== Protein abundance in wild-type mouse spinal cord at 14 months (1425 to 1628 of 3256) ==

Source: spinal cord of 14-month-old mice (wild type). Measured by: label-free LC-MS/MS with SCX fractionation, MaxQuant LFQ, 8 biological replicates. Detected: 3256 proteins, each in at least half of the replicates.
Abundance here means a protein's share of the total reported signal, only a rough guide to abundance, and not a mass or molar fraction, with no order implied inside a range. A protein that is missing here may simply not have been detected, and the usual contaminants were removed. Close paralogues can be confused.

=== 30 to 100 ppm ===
Abcb7 (Iron-sulfur clusters transporter ABCB7, mitochondrial); Abhd14b (Putative protein-lysine deacylase ABHD14B); Acot11 (Acyl-coenzyme A thioesterase 11); Acss2 (Acetyl-coenzyme A synthetase, cytoplasmic); Actr10 (Actin-related protein 10); Acy1 (Aminoacylase-1); Adcy9 (Adenylate cyclase type 9); Adgrl1 (Adhesion G protein-coupled receptor L1); Adprh (ADP-ribosylhydrolase ARH1); Adprs (ADP-ribosylhydrolase ARH3); Afg3l2 (Mitochondrial inner membrane m-AAA protease component AFG3L2); Alyref (THO complex subunit 4); Ampd2 (AMP deaminase 2); Ankrd29 (Ankyrin repeat domain 29); Araf (Serine/threonine-protein kinase A-Raf); Arf4 (ADP-ribosylation factor 4); Arf6 (ADP-ribosylation factor 6); Arfgap2 (ADP-ribosylation factor GTPase-activating protein 2); Arhgef10 (Rho guanine nucleotide exchange factor 10); Arpc1b (Actin-related protein 2/3 complex subunit 1B); Atl3 (Atlastin-3); Bcam (Basal cell adhesion molecule).
Bcap31 (B-cell receptor-associated protein 31); Bphl (Serine hydrolase BPHL); Brox (BRO1 domain-containing protein BROX); Btbd17 (BTB/POZ domain-containing protein 17); Btf3l4 (Transcription factor BTF3 homolog 4); Bzw1 (eIF5-mimic protein 2); Cald1 (Caldesmon 1); Camkk1 (Calcium/calmodulin-dependent protein kinase kinase 1); Cap2 (Adenylyl cyclase-associated protein 2); Capg (Macrophage-capping protein); Cast (Calpastatin); Cd44 (CD44 antigen); Cep170 (Centrosomal protein of 170 kDa); Cep170b (Centrosomal protein of 170 kDa protein B); Chl1 (Neural cell adhesion molecule L1-like protein); Ciapin1 (Anamorsin); Cirbp (Cold-inducible RNA-binding protein); Ckap5 (Cytoskeleton-associated protein 5); Clu (Clusterin); Clybl (Citramalyl-CoA lyase, mitochondrial); Comt (Catechol O-methyltransferase); Copb2 (Coatomer subunit beta').
Cp (Ceruloplasmin); Cpne6 (Copine-6); Cpped1 (Serine/threonine-protein phosphatase CPPED1); Crk (Adapter molecule crk); Crkl (Crk-like protein); Cryz (Quinone oxidoreductase); Czib (CXXC motif containing zinc binding protein); Dclk2 (Serine/threonine-protein kinase DCLK2); Ddost (Dolichyl-diphosphooligosaccharide--protein glycosyltransferase 48 kDa subunit); Ddx6 (Probable ATP-dependent RNA helicase DDX6); Dgke (Diacylglycerol kinase epsilon); Dlg2 (Disks large homolog 2); Dlg4 (Disks large homolog 4); Dnajb2 (DnaJ homolog subfamily B member 2); Dnpep (Aspartyl aminopeptidase); Ehd1 (EH domain-containing protein 1); Eif3b (Eukaryotic translation initiation factor 3 subunit B); Eif3f (Eukaryotic translation initiation factor 3 subunit F); Eif3g (Eukaryotic translation initiation factor 3 subunit G); Eif3i (Eukaryotic translation initiation factor 3 subunit I); Eif5 (Eukaryotic translation initiation factor 5); Eno3 (Beta-enolase).
Erbin (Erbin); Ewsr1 (RNA-binding protein EWS); Exog (Nuclease EXOG, mitochondrial); Fabp4 (Fatty acid-binding protein, adipocyte); Faf2 (FAS-associated factor 2); Gabra3 (Gamma-aminobutyric acid receptor subunit alpha-3); Ganab (Neutral alpha-glucosidase AB); Get3 (ATPase GET3); Gfus (GDP-L-fucose synthase); Ggct (Gamma-glutamylcyclotransferase); Gmps (GMP synthase [glutamine-hydrolyzing]); Grcc10 (Protein C10); Gss (Glutathione synthetase); Gsto1 (Glutathione S-transferase omega-1); H2bc26/H2bu2/H2bc21 (Histone H2B type 3-B); Hmgcl (Hydroxymethylglutaryl-CoA lyase, mitochondrial); Hnrnpdl (Heterogeneous nuclear ribonucleoprotein D-like); Hnrnpr (Heterogeneous nuclear ribonucleoprotein Q); Hsd17b11 (Estradiol 17-beta-dehydrogenase 11); Ilf2 (Interleukin enhancer-binding factor 2); Isca1 (Iron-sulfur cluster assembly 1 homolog, mitochondrial); Itgb8 (Integrin beta-8).
Itsn1 (Intersectin-1); Kars1 (Lysine--tRNA ligase); Katnb1 (Katanin p80 WD40 repeat-containing subunit B1); Kif1a (Kinesin-like protein KIF1A); Kyat3 (Kynurenine--oxoglutarate transaminase 3); Lamp1 (Lysosome-associated membrane glycoprotein 1); Lgi2 (Leucine-rich repeat LGI family member 2); Limch1 (LIM and calponin homology domains-containing protein 1); Lmnb2 (Lamin-B2); Lrrc47 (Leucine-rich repeat-containing protein 47); Lyrm4 (LYR motif-containing protein 4); Lztfl1 (Leucine zipper transcription factor-like protein 1); Marcksl1 (MARCKS-related protein); Mccc1 (Methylcrotonoyl-CoA carboxylase subunit alpha, mitochondrial); Mcts1 (Malignant T-cell-amplified sequence 1); Me2 (NAD-dependent malic enzyme, mitochondrial); Mindy1 (Ubiquitin carboxyl-terminal hydrolase MINDY-1); Mmut (Methylmalonyl-CoA mutase, mitochondrial); Mpp2 (MAGUK p55 subfamily member 2); Mpst (3-mercaptopyruvate sulfurtransferase); Mrps15 (Small ribosomal subunit protein uS15m); Msra (Mitochondrial peptide methionine sulfoxide reductase).
Mtcl3 (Microtubule cross-linking factor 3); Mtdh (Protein LYRIC); Mtx1 (Metaxin-1); Myh4 (Myosin-4); Nacad (NAC-alpha domain-containing protein 1); Nae1 (NEDD8-activating enzyme E1 regulatory subunit); Nans (N-acetylneuraminate-9-phosphate synthase); Ncam2 (Neural cell adhesion molecule 2); Nckap1 (Nck-associated protein 1); Negr1 (Neuronal growth regulator 1); Npm1 (Nucleophosmin); Nudt9 (ADP-ribose pyrophosphatase, mitochondrial); P01646 (Ig kappa chain V-V region HP 123E6); Pals2 (Protein PALS2); Pcnp (PEST proteolytic signal-containing nuclear protein); Pdxp (Chronophin); Penk (Proenkephalin-A); Pfdn6 (Prefoldin subunit 6); Pkp4 (Plakophilin-4); Pnp (Purine nucleoside phosphorylase); Pnpo (Pyridoxine-5'-phosphate oxidase); Ppif (Peptidyl-prolyl cis-trans isomerase F, mitochondrial).
Ppp1r14a (Protein phosphatase 1 regulatory subunit 14A); Ppp3cb (Serine/threonine-protein phosphatase 2B catalytic subunit beta isoform); Prkcsh (Glucosidase 2 subunit beta); Prune1 (Exopolyphosphatase PRUNE1); Psmb2 (Proteasome subunit beta type-2); Psmb3 (Proteasome subunit beta type-3); Psmb7 (Proteasome subunit beta type-7); Psmd1 (26S proteasome non-ATPase regulatory subunit 1); Psmd12 (26S proteasome non-ATPase regulatory subunit 12); Puf60 (Poly(U)-binding-splicing factor PUF60); Rab3gap1 (Rab3 GTPase-activating protein catalytic subunit); Rab5a (Ras-related protein Rab-5A); Rad23a (UV excision repair protein RAD23 homolog A); Rap1b (Ras-related protein Rap-1b); Rap1gap (Rap1 GTPase-activating protein 1); Rapgef4 (Rap guanine nucleotide exchange factor 4); Rell2 (RELT-like protein 2); Rpl21 (Large ribosomal subunit protein eL21); Rps23 (Small ribosomal subunit protein uS12); Rrbp1 (Ribosome-binding protein 1); Sacm1l (Phosphatidylinositol-3-phosphatase SAC1); Sbds (Ribosome maturation protein SBDS).
Scamp3 (Secretory carrier-associated membrane protein 3); Scyl2 (SCY1-like protein 2); Sec13 (Protein SEC13 homolog); Serbp1 (SERPINE1 mRNA-binding protein 1); Sf1 (Splicing factor 1); Sfxn1 (Sideroflexin-1); Sgip1 (SH3-containing GRB2-like protein 3-interacting protein 1); Sgtb (Small glutamine-rich tetratricopeptide repeat-containing protein beta); Sh3bgrl (Adapter Sh3bgrl); Sh3kbp1 (SH3 domain-containing kinase-binding protein 1); Slc25a18 (Mitochondrial glutamate carrier 2); Slc2a3 (Solute carrier family 2, facilitated glucose transporter member 3); Slc6a17 (Sodium-dependent neutral amino acid transporter SLC6A17); Slc8a1 (Sodium/calcium exchanger 1); Snx27 (Sorting nexin-27); Snx3 (Sorting nexin-3); Sptbn4 (Spectrin beta chain); Sqstm1 (Sequestosome-1); Stard10 (START domain-containing protein 10); Stxbp5 (Syntaxin-binding protein 5); Stxbp5l (Syntaxin-binding protein 5-like); Sub1 (Activated RNA polymerase II transcriptional coactivator p15).
Tbc1d10b (TBC1 domain family member 10B); Tceal5 (Transcription elongation factor A protein-like 5); Tfam (Transcription factor A, mitochondrial); Thop1 (Thimet oligopeptidase); Tigar (Fructose-2,6-bisphosphatase TIGAR); Tmem163 (Transmembrane protein 163); Tmem30a (Cell cycle control protein 50A); Tmem35a (Novel acetylcholine receptor chaperone); Tmem65 (Transmembrane protein 65); Tmx3 (Protein disulfide-isomerase TMX3); Tnpo1 (Transportin-1); Tpr (Nucleoprotein TPR); Traf3 (TNF receptor-associated factor 3); Trap1 (Heat shock protein 75 kDa, mitochondrial); Trim9 (E3 ubiquitin-protein ligase TRIM9); Tsn (Translin); Ttc9 (Tetratricopeptide repeat protein 9A); Ttll12 (Tubulin--tyrosine ligase-like protein 12); Twf1 (Twinfilin-1); Uba3 (NEDD8-activating enzyme E1 catalytic subunit); Ubqln1 (Ubiquilin-1); Uros (Uroporphyrinogen-III synthase).
Vac14 (Protein VAC14 homolog); Vcpip1 (Deubiquitinating protein VCPIP1); Vps18 (Vacuolar protein sorting-associated protein 18 homolog); Vps29 (Vacuolar protein sorting-associated protein 29); Yes1 (Tyrosine-protein kinase Yes); Zc2hc1a (Zinc finger C2HC domain-containing protein 1A).